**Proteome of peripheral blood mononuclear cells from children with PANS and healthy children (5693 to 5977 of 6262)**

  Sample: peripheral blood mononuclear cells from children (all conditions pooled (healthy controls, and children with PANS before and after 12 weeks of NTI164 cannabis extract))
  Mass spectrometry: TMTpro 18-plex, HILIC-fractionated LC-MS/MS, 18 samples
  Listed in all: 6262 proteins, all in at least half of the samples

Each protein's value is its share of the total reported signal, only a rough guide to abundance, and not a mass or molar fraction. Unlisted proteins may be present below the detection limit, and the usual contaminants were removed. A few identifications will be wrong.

| Gene | Protein id | Protein name | Share (ppm) |
| --- | --- | --- | --- |
| OLFML2A | Q68BL7 | Olfactomedin-like protein 2A | 7.3 |
| BRMS1 | Q9HCU9 | Breast cancer metastasis-suppressor 1 | 7.3 |
| CDK1 | P06493 | Cyclin-dependent kinase 1 | 7.2 |
| TBC1D14 | Q9P2M4 | TBC1 domain family member 14 | 7.2 |
| RNF170 | Q96K19 | E3 ubiquitin-protein ligase RNF170 | 7.2 |
| CARD6 | Q9BX69 | Caspase recruitment domain-containing protein 6 | 7.2 |
| TRIO | O75962 | Triple functional domain protein | 7.2 |
| SETD2 | Q9BYW2 | Histone-lysine N-methyltransferase SETD2 | 7.2 |
| ZCCHC17 | Q9NP64 | Zinc finger CCHC domain-containing protein 17 | 7.2 |
| COMMD2 | Q86X83 | COMM domain-containing protein 2 | 7.2 |
| WRAP53 | Q9BUR4 | Telomerase Cajal body protein 1 | 7.2 |
| JUND/JUN | P17535 | Transcription factor JunD | 7.1 |
| MARS2 | Q96GW9 | Methionine--tRNA ligase, mitochondrial | 7.1 |
| POLD4 | Q9HCU8 | DNA polymerase delta subunit 4 | 7.1 |
| RUFY3 | Q7L099 | Protein RUFY3 | 7.1 |
| SSH1 | Q8WYL5 | Protein phosphatase Slingshot homolog 1 | 7.1 |
| EEF2K | O00418 | Eukaryotic elongation factor 2 kinase | 7.1 |
| PARL | Q9H300 | Presenilin-associated rhomboid-like protein, mitochondrial | 7 |
| NFX1 | Q12986 | Transcriptional repressor NF-X1 | 7 |
| TNIP2 | Q8NFZ5 | TNFAIP3-interacting protein 2 | 7 |
| MSTO1 | Q9BUK6 | Protein misato homolog 1 | 7 |
| ZFAND6 | Q6FIF0 | AN1-type zinc finger protein 6 | 7 |
| ISOC2 | Q96AB3 | Isochorismatase domain-containing protein 2 | 7 |
| PUS10 | Q3MIT2 | tRNA pseudouridine synthase Pus10 | 7 |
| ZNRF2 | Q8NHG8 | E3 ubiquitin-protein ligase ZNRF2 | 7 |
| POLR3F | Q9H1D9 | DNA-directed RNA polymerase III subunit RPC6 | 7 |
| PMS2 | P54278 | Mismatch repair endonuclease PMS2 | 6.9 |
| LZTR1 | Q8N653 | Leucine-zipper-like transcriptional regulator 1 | 6.9 |
| RAMAC/RAMACL | Q9BTL3 | RNA guanine-N7 methyltransferase activating subunit | 6.9 |
| MARCKSL1 | P49006 | MARCKS-related protein | 6.9 |
| R3HDM1 | Q15032 | R3H domain-containing protein 1 | 6.9 |
| IL10RB | Q08334 | Interleukin-10 receptor subunit beta | 6.9 |
| RNF34 | Q969K3 | E3 ubiquitin-protein ligase RNF34 | 6.9 |
| ADGRG1 | Q9Y653 | Adhesion G-protein coupled receptor G1 | 6.9 |
| ARNT | P27540 | Aryl hydrocarbon receptor nuclear translocator | 6.9 |
| WASH6P | Q9NQA3 | WAS protein family homolog 6 | 6.9 |
| KMT2B | Q9UMN6 | Histone-lysine N-methyltransferase 2B | 6.9 |
| PMF1 | Q6P1K2 | Polyamine-modulated factor 1 | 6.8 |
| LSR | Q86X29 | Lipolysis-stimulated lipoprotein receptor | 6.8 |
| RBM47 | A0AV96 | RNA-binding protein 47 | 6.8 |
| YIPF3 | Q9GZM5 | Protein YIPF3 | 6.8 |
| WASHC3 | Q9Y3C0 | WASH complex subunit 3 | 6.8 |
| YPEL5 | P62699 | Protein yippee-like 5 | 6.8 |
| MVK | Q03426 | Mevalonate kinase | 6.8 |
| TSEN34 | Q9BSV6 | tRNA-splicing endonuclease subunit Sen34 | 6.8 |
| FDX1 | P10109 | Adrenodoxin, mitochondrial | 6.7 |
| TADA1 | Q96BN2 | Transcriptional adapter 1 | 6.7 |
| MYL4 | P12829 | Myosin light chain 4 | 6.7 |
| MTERF4 | Q7Z6M4 | Transcription termination factor 4, mitochondrial | 6.7 |
| TUT1 | Q9H6E5 | Speckle targeted PIP5K1A-regulated poly(A) polymerase | 6.7 |
| RXRB | P28702 | Retinoic acid receptor RXR-beta | 6.7 |
| LCOR | Q96JN0 | Ligand-dependent corepressor | 6.7 |
| HMGN3 | Q15651 | High mobility group nucleosome-binding domain-containing protein 3 | 6.7 |
| MPLKIP | Q8TAP9 | M-phase-specific PLK1-interacting protein | 6.7 |
| SLC35D3 | Q5M8T2 | Solute carrier family 35 member D3 | 6.6 |
| SNUPN | O95149 | Snurportin-1 | 6.6 |
| SLC27A2 | O14975 | Long-chain fatty acid transport protein 2 | 6.6 |
| CDC123 | O75794 | Translation initiation factor eIF2 assembly protein | 6.6 |
| EDEM3 | Q9BZQ6 | ER degradation-enhancing alpha-mannosidase-like protein 3 | 6.6 |
| TSC22D1 | Q15714 | TSC22 domain family protein 1 | 6.6 |
| CMTM3 | Q96MX0 | CKLF-like MARVEL transmembrane domain-containing protein 3 | 6.6 |
| RPS6KB2 | Q9UBS0 | Ribosomal protein S6 kinase beta-2 | 6.6 |
| TMEM230 | Q96A57 | Transmembrane protein 230 | 6.6 |
| GYPC | P04921 | Glycophorin-C | 6.6 |
| RMND5A | Q9H871 | E3 ubiquitin-protein transferase RMND5A | 6.5 |
| MEF2C | Q06413 | Myocyte-specific enhancer factor 2C | 6.5 |
| CALHM5 | Q8N5C1 | Calcium homeostasis modulator protein 5 | 6.5 |
| RPP38 | P78345 | Ribonuclease P protein subunit p38 | 6.5 |
| HDDC3 | Q8N4P3 | Guanosine-3',5'-bis(diphosphate) 3'-pyrophosphohydrolase MESH1 | 6.5 |
| GCFC2 | P16383 | Intron Large complex component GCFC2 | 6.5 |
| CHRAC1 | Q9NRG0 | Chromatin accessibility complex protein 1 | 6.5 |
| FCER2 | P06734 | Low affinity immunoglobulin epsilon Fc receptor | 6.5 |
| ZCCHC3 | Q9NUD5 | Zinc finger CCHC domain-containing protein 3 | 6.5 |
| LPIN2 | Q92539 | Phosphatidate phosphatase LPIN2 | 6.5 |
| PLPP6 | Q8IY26 | Polyisoprenoid diphosphate/phosphate phosphohydrolase PLPP6 | 6.5 |
| NDEL1 | Q9GZM8 | Nuclear distribution protein nudE-like 1 | 6.5 |
| HAUS5 | O94927 | HAUS augmin-like complex subunit 5 | 6.5 |
| SUSD3 | Q96L08 | Sushi domain-containing protein 3 | 6.5 |
| KDM5A | P29375 | Lysine-specific demethylase 5A | 6.4 |
| MRPL14 | Q6P1L8 | Large ribosomal subunit protein uL14m | 6.4 |
| PGGHG | Q32M88 | Protein-glucosylgalactosylhydroxylysine glucosidase | 6.4 |
| UQCC4 | Q4G0I0 | Ubiquinol-cytochrome c reductase complex assembly factor 4 | 6.4 |
| SLC9A7 | Q96T83 | Sodium/hydrogen exchanger 7 | 6.4 |
| IGKV1D-39/IGKV1-39 | P04432 | Immunoglobulin kappa variable 1D-39 | 6.4 |
| FMO5 | P49326 | Flavin-containing monooxygenase 5 | 6.4 |
| CRIP2 | P52943 | Cysteine-rich protein 2 | 6.4 |
| SLU7 | O95391 | Pre-mRNA-splicing factor SLU7 | 6.4 |
| NPRL3 | Q12980 | GATOR1 complex protein NPRL3 | 6.4 |
| UPF3A | Q9H1J1 | Regulator of nonsense transcripts 3A | 6.4 |
| SLC18A2 | Q05940 | Synaptic vesicular amine transporter | 6.4 |
| PKN2 | Q16513 | Serine/threonine-protein kinase N2 | 6.4 |
| ARID3B | Q8IVW6 | AT-rich interactive domain-containing protein 3B | 6.3 |
| PIP4P1 | Q86T03 | Type 1 phosphatidylinositol 4,5-bisphosphate 4-phosphatase | 6.3 |
| TNXB | P22105 | Tenascin-X | 6.3 |
| IRS1 | P35568 | Insulin receptor substrate 1 | 6.3 |
| TRAPPC2B/TRAPPC2 | P0DI82 | Trafficking protein particle complex subunit 2B | 6.3 |
| ZNF131 | P52739 | Zinc finger protein 131 | 6.2 |
| CCDC59 | Q9P031 | Thyroid transcription factor 1-associated protein 26 | 6.2 |
| FAM98C | Q17RN3 | Protein FAM98C | 6.2 |
| ECSIT | Q9BQ95 | Evolutionarily conserved signaling intermediate in Toll pathway, mitochondrial | 6.2 |
| VMA22 | Q96NT0 | Vacuolar ATPase assembly protein VMA22 | 6.2 |
| CFAP43 | Q8NDM7 | Cilia- and flagella-associated protein 43 | 6.2 |
| TMEM160 | Q9NX00 | Transmembrane protein 160 | 6.2 |
| SERINC1 | Q9NRX5 | Serine incorporator 1 | 6.1 |
| ZFP62 | Q8NB50 | Zinc finger protein 62 homolog | 6.1 |
| SH3PXD2B | A1X283 | SH3 and PX domain-containing protein 2B | 6.1 |
| PTPN4 | P29074 | Tyrosine-protein phosphatase non-receptor type 4 | 6.1 |
| COQ8B | Q96D53 | Atypical kinase COQ8B, mitochondrial | 6.1 |
| ESPL1 | Q14674 | Separin | 6.1 |
| RPS27 | P42677 | Small ribosomal subunit protein eS27 | 6 |
| IFITM3 | Q01628 | Interferon-induced transmembrane protein 3 | 6 |
| TRIM27 | P14373 | Zinc finger protein RFP | 6 |
| C8B | P07358 | Complement component C8 beta chain | 6 |
| TCF20 | Q9UGU0 | Transcription factor 20 | 6 |
| WDFY3 | Q8IZQ1 | WD repeat and FYVE domain-containing protein 3 | 6 |
| TOGARAM1 | Q9Y4F4 | TOG array regulator of axonemal microtubules protein 1 | 6 |
| KHNYN | O15037 | Protein KHNYN | 6 |
| CIC | Q96RK0 | Protein capicua homolog | 6 |
| HIRA | P54198 | Protein HIRA | 5.9 |
| SORBS3 | O60504 | Vinexin | 5.9 |
| PDK2 | Q15119 | [Pyruvate dehydrogenase (acetyl-transferring)] kinase isozyme 2, mitochondrial | 5.9 |
| OFD1 | O75665 | Centriole and centriolar satellite protein OFD1 | 5.9 |
| FARS2 | O95363 | Phenylalanine--tRNA ligase, mitochondrial | 5.9 |
| TESPA1 | A2RU30 | Protein TESPA1 | 5.9 |
| ZBTB7B | O15156 | Zinc finger and BTB domain-containing protein 7B | 5.9 |
| NDST1 | P52848 | Bifunctional heparan sulfate N-deacetylase/N-sulfotransferase 1 | 5.9 |
| RECQL5 | O94762 | ATP-dependent DNA helicase Q5 | 5.9 |
| MTARC1 | Q5VT66 | Mitochondrial amidoxime-reducing component 1 | 5.9 |
| COQ6 | Q9Y2Z9 | Ubiquinone biosynthesis monooxygenase COQ6, mitochondrial | 5.9 |
| YY1AP1 | Q9H869 | YY1-associated protein 1 | 5.8 |
| ZNF438 | Q7Z4V0 | Zinc finger protein 438 | 5.8 |
| TPRG1L | Q5T0D9 | Tumor protein p63-regulated gene 1-like protein | 5.8 |
| SIGLEC10 | Q96LC7 | Sialic acid-binding Ig-like lectin 10 | 5.8 |
| TPSAB1/TPSB2/TPSD1 | Q15661 | Tryptase alpha/beta-1 | 5.8 |
| METTL9 | Q9H1A3 | Protein-L-histidine N-pros-methyltransferase | 5.8 |
| TMEM14C | Q9P0S9 | Transmembrane protein 14C | 5.8 |
| OSBPL5 | Q9H0X9 | Oxysterol-binding protein-related protein 5 | 5.8 |
| MAZ | P56270 | Myc-associated zinc finger protein | 5.8 |
| PKNOX1/PKNOX2 | P55347 | Homeobox protein PKNOX1 | 5.8 |
| COQ10B | Q9H8M1 | Coenzyme Q-binding protein COQ10 homolog B, mitochondrial | 5.7 |
| CCDC28A | Q8IWP9 | Coiled-coil domain-containing protein 28A | 5.7 |
| ANKIB1 | Q9P2G1 | Ankyrin repeat and IBR domain-containing protein 1 | 5.7 |
| FNDC3A | Q9Y2H6 | Fibronectin type-III domain-containing protein 3A | 5.7 |
| ATAD2B | Q9ULI0 | ATPase family AAA domain-containing protein 2B | 5.7 |
| ANKZF1 | Q9H8Y5 | tRNA endonuclease ANKZF1 | 5.7 |
| PASK | Q96RG2 | PAS domain-containing serine/threonine-protein kinase | 5.7 |
| OCC1 | Q8TAD7 | Overexpressed in colon carcinoma 1 protein | 5.7 |
| WDHD1 | O75717 | WD repeat and HMG-box DNA-binding protein 1 | 5.7 |
| ZNF48 | Q96MX3 | Zinc finger protein 48 | 5.7 |
| ANKRD36C/ANKRD36/ANKRD36B | Q5JPF3 | Ankyrin repeat domain-containing protein 36C | 5.7 |
| PNPLA2 | Q96AD5 | Patatin-like phospholipase domain-containing protein 2 | 5.7 |
| KIAA1191 | Q96A73 | Putative monooxygenase p33MONOX | 5.6 |
| RIPOR1 | Q6ZS17 | Rho family-interacting cell polarization regulator 1 | 5.6 |
| POLR3C | Q9BUI4 | DNA-directed RNA polymerase III subunit RPC3 | 5.6 |
| TAX1BP1 | Q86VP1 | Tax1-binding protein 1 | 5.6 |
| CD19 | P15391 | B-lymphocyte antigen CD19 | 5.6 |
| DDX10 | Q13206 | Probable ATP-dependent RNA helicase DDX10 | 5.5 |
| GID4 | Q8IVV7 | Glucose-induced degradation protein 4 homolog | 5.5 |
| HIVEP2 | P31629 | Transcription factor HIVEP2 | 5.5 |
| ENO3 | P13929 | Beta-enolase | 5.5 |
| RAP1A | P62834 | Ras-related protein Rap-1A | 5.5 |
| KMT5B | Q4FZB7 | Histone-lysine N-methyltransferase KMT5B | 5.5 |
| SLC12A7 | Q9Y666 | Solute carrier family 12 member 7 | 5.5 |
| TCEAL4 | Q96EI5 | Transcription elongation factor A protein-like 4 | 5.5 |
| ZNF655 | Q8N720 | Zinc finger protein 655 | 5.4 |
| FRY | Q5TBA9 | Protein furry homolog | 5.4 |
| ANKRD54 | Q6NXT1 | Ankyrin repeat domain-containing protein 54 | 5.4 |
| LAX1 | Q8IWV1 | Lymphocyte transmembrane adapter 1 | 5.4 |
| ARHGEF11 | O15085 | Rho guanine nucleotide exchange factor 11 | 5.4 |
| RREB1 | Q92766 | Ras-responsive element-binding protein 1 | 5.4 |
| FBXL18 | Q96ME1 | F-box/LRR-repeat protein 18 | 5.4 |
| GLCCI1 | Q86VQ1 | Glucocorticoid-induced transcript 1 protein | 5.4 |
| TIMMDC1 | Q9NPL8 | Complex I assembly factor TIMMDC1, mitochondrial | 5.3 |
| MED29 | Q9NX70 | Mediator of RNA polymerase II transcription subunit 29 | 5.3 |
| STK17A | Q9UEE5 | Serine/threonine-protein kinase 17A | 5.3 |
| GNB2 | P62879 | Guanine nucleotide-binding protein G(I)/G(S)/G(T) subunit beta-2 | 5.3 |
| GRB10 | Q13322 | Growth factor receptor-bound protein 10 | 5.3 |
| R3HDM2 | Q9Y2K5 | R3H domain-containing protein 2 | 5.3 |
| DCUN1D5 | Q9BTE7 | DCN1-like protein 5 | 5.2 |
| USP28 | Q96RU2 | Ubiquitin carboxyl-terminal hydrolase 28 | 5.2 |
| RASSF3 | Q86WH2 | Ras association domain-containing protein 3 | 5.2 |
| KDM3A | Q9Y4C1 | Lysine-specific demethylase 3A | 5.2 |
| SLX9 | Q9NSI2 | Ribosome biogenesis protein SLX9 homolog | 5.2 |
| CACTIN | Q8WUQ7 | Splicing factor Cactin | 5.2 |
| PPP2R5B | Q15173 | Serine/threonine-protein phosphatase 2A 56 kDa regulatory subunit beta isoform | 5.2 |
| HOMER3 | Q9NSC5 | Homer protein homolog 3 | 5.2 |
| WDR59 | Q6PJI9 | GATOR2 complex protein WDR59 | 5.2 |
| IL7R | P16871 | Interleukin-7 receptor subunit alpha | 5.2 |
| SKI | P12755 | Ski oncogene | 5.2 |
| TAF12 | Q16514 | Transcription initiation factor TFIID subunit 12 | 5.2 |
| C6orf47 | O95873 | Uncharacterized protein C6orf47 | 5.2 |
| NKTR | P30414 | NK-tumor recognition protein | 5.2 |
| RPAP1 | Q9BWH6 | RNA polymerase II-associated protein 1 | 5.1 |
| PUS3 | Q9BZE2 | tRNA pseudouridine(38/39) synthase | 5.1 |
| UXT | Q9UBK9 | Protein UXT | 5.1 |
| DENND11 | A4D1U4 | DENN domain-containing protein 11 | 5.1 |
| SLC8A3 | P57103 | Sodium/calcium exchanger 3 | 5.1 |
| EPC2 | Q52LR7 | Enhancer of polycomb homolog 2 | 5 |
| POMK | Q9H5K3 | Protein O-mannose kinase | 5 |
| RELB | Q01201 | Transcription factor RelB | 5 |
| PLD1 | Q13393 | Phospholipase D1 | 5 |
| ERG28 | Q9UKR5 | Ergosterol biosynthetic protein 28 homolog | 5 |
| PKP2 | Q99959 | Plakophilin-2 | 5 |
| EMSY | Q7Z589 | BRCA2-interacting transcriptional repressor EMSY | 5 |
| ZFP36L1 | Q07352 | mRNA decay activator protein ZFP36L1 | 5 |
| NIPSNAP3B | Q9BS92 | Protein NipSnap homolog 3B | 4.9 |
| CFAP58 | Q5T655 | Cilia- and flagella-associated protein 58 | 4.9 |
| TOM1L1 | O75674 | TOM1-like protein 1 | 4.9 |
| WDR83 | Q9BRX9 | WD repeat domain-containing protein 83 | 4.9 |
| GPSM3 | Q9Y4H4 | G-protein-signaling modulator 3 | 4.9 |
| CEP128 | Q6ZU80 | Centrosomal protein of 128 kDa | 4.9 |
| PPP1R16B | Q96T49 | Protein phosphatase 1 regulatory inhibitor subunit 16B | 4.9 |
| DCP2 | Q8IU60 | m7GpppN-mRNA hydrolase | 4.9 |
| ZNF292 | O60281 | Zinc finger protein 292 | 4.9 |
| NDUFAF7 | Q7L592 | Protein arginine methyltransferase NDUFAF7, mitochondrial | 4.9 |
| PTCRA | Q6ISU1 | Pre T-cell antigen receptor alpha | 4.9 |
| INTS5 | Q6P9B9 | Integrator complex subunit 5 | 4.9 |
| AKT3 | Q9Y243 | RAC-gamma serine/threonine-protein kinase | 4.9 |
| RANBP6 | O60518 | Ran-binding protein 6 | 4.9 |
| TMEM134 | Q9H6X4 | Transmembrane protein 134 | 4.9 |
| SFT2D2 | O95562 | Vesicle transport protein SFT2B | 4.9 |
| HERC1 | Q15751 | Probable E3 ubiquitin-protein ligase HERC1 | 4.9 |
| SREK1IP1 | Q8N9Q2 | Protein SREK1IP1 | 4.9 |
| TGFBR2 | P37173 | TGF-beta receptor type-2 | 4.9 |
| PPP1R14A | Q96A00 | Protein phosphatase 1 regulatory subunit 14A | 4.8 |
| IGLV3-27/IGLV3-25/IGLV3-16 | P01718 | Immunoglobulin lambda variable 3-27 | 4.8 |
| MAP7D3 | Q8IWC1 | MAP7 domain-containing protein 3 | 4.8 |
| QPCT | Q16769 | Glutaminyl-peptide cyclotransferase | 4.8 |
| UTP25 | Q68CQ4 | U3 small nucleolar RNA-associated protein 25 homolog | 4.8 |
| WWP1 | Q9H0M0 | NEDD4-like E3 ubiquitin-protein ligase WWP1 | 4.8 |
| FBXW11/BTRC | Q9UKB1 | F-box/WD repeat-containing protein 11 | 4.7 |
| HBM | Q6B0K9 | Hemoglobin subunit mu | 4.7 |
| KMT2D | O14686 | Histone-lysine N-methyltransferase 2D | 4.7 |
| ARHGEF10L | Q9HCE6 | Rho guanine nucleotide exchange factor 10-like protein | 4.7 |
| GSPT2 | Q8IYD1 | Eukaryotic peptide chain release factor GTP-binding subunit ERF3B | 4.7 |
| VTI1A | Q96AJ9 | Vesicle transport through interaction with t-SNAREs homolog 1A | 4.7 |
| TRIM13 | O60858 | E3 ubiquitin-protein ligase TRIM13 | 4.6 |
| AMBRA1 | Q9C0C7 | Activating molecule in BECN1-regulated autophagy protein 1 | 4.6 |
| RSPRY1 | Q96DX4 | RING finger and SPRY domain-containing protein 1 | 4.6 |
| GAB2 | Q9UQC2 | GRB2-associated-binding protein 2 | 4.6 |
| SENP1 | Q9P0U3 | Sentrin-specific protease 1 | 4.6 |
| RAF1 | P04049 | RAF proto-oncogene serine/threonine-protein kinase | 4.6 |
| AP4B1 | Q9Y6B7 | AP-4 complex subunit beta-1 | 4.6 |
| IL2RG | P31785 | Cytokine receptor common subunit gamma | 4.6 |
| USP32/USP6 | Q8NFA0 | Ubiquitin carboxyl-terminal hydrolase 32 | 4.5 |
| SIPA1L3 | O60292 | Signal-induced proliferation-associated 1-like protein 3 | 4.5 |
| RAB3IP | Q96QF0 | Rab-3A-interacting protein | 4.5 |
| ATP9B | O43861 | Probable phospholipid-transporting ATPase IIB | 4.5 |
| P2RX4 | Q99571 | P2X purinoceptor 4 | 4.5 |
| TBXA2R | P21731 | Thromboxane A2 receptor | 4.5 |
| MAP2K5 | Q13163 | Dual specificity mitogen-activated protein kinase kinase 5 | 4.5 |
| MRPS16 | Q9Y3D3 | Small ribosomal subunit protein bS16m | 4.5 |
| TIMM10B | Q9Y5J6 | Mitochondrial import inner membrane translocase subunit Tim10 B | 4.5 |
| GRN | P28799 | Progranulin | 4.4 |
| ARHGAP12 | Q8IWW6 | Rho GTPase-activating protein 12 | 4.4 |
| VAMP4 | O75379 | Vesicle-associated membrane protein 4 | 4.4 |
| CD34 | P28906 | Hematopoietic progenitor cell antigen CD34 | 4.4 |
| MAP3K1 | Q13233 | Mitogen-activated protein kinase kinase kinase 1 | 4.4 |
| SIRT1 | Q96EB6 | NAD-dependent protein deacetylase sirtuin-1 | 4.4 |
| CHURC1 | Q8WUH1 | Protein Churchill | 4.4 |
| MTO1 | Q9Y2Z2 | 5-taurinomethyluridine-[tRNA] synthase subunit MTO1, mitochondrial | 4.3 |
| RAD54L2 | Q9Y4B4 | Helicase ARIP4 | 4.3 |
| STUM | Q69YW2 | Protein stum homolog | 4.3 |
| ATL2 | Q8NHH9 | Atlastin-2 | 4.3 |
| SLCO4C1 | Q6ZQN7 | Solute carrier organic anion transporter family member 4C1 | 4.3 |
| SPECC1L | Q69YQ0 | Cytospin-A | 4.3 |
| ZFAND2B | Q8WV99 | AN1-type zinc finger protein 2B | 4.3 |
| LBH | Q53QV2 | Protein LBH | 4.3 |
| PHAF1 | Q9BSU1 | Phagosome assembly factor 1 | 4.3 |
| ZCCHC7 | Q8N3Z6 | Zinc finger CCHC domain-containing protein 7 | 4.3 |
| MMGT1 | Q8N4V1 | ER membrane protein complex subunit 5 | 4.3 |
| SMAD3 | P84022 | Mothers against decapentaplegic homolog 3 | 4.3 |
| MTERF1 | Q99551 | Transcription termination factor 1, mitochondrial | 4.3 |
| GPATCH1 | Q9BRR8 | G patch domain-containing protein 1 | 4.3 |
| CRYBG3 | Q68DQ2 | Very large A-kinase anchor protein | 4.2 |
| AKAP11 | Q9UKA4 | A-kinase anchor protein 11 | 4.2 |
| ZFP36L2 | P47974 | mRNA decay activator protein ZFP36L2 | 4.2 |
| CRYM | Q14894 | Ketimine reductase mu-crystallin | 4.2 |
| PIK3C2A | O00443 | Phosphatidylinositol 4-phosphate 3-kinase C2 domain-containing subunit alpha | 4.2 |
| DIP2A | Q14689 | Disco-interacting protein 2 homolog A | 4.2 |
| AMOTL1 | Q8IY63 | Angiomotin-like protein 1 | 4.2 |
| MLLT6 | P55198 | Protein AF-17 | 4.2 |
| SELENOK | Q9Y6D0 | Selenoprotein K | 4.2 |
| SYTL2 | Q9HCH5 | Synaptotagmin-like protein 2 | 4.1 |
| DHX37 | Q8IY37 | Probable ATP-dependent RNA helicase DHX37 | 4.1 |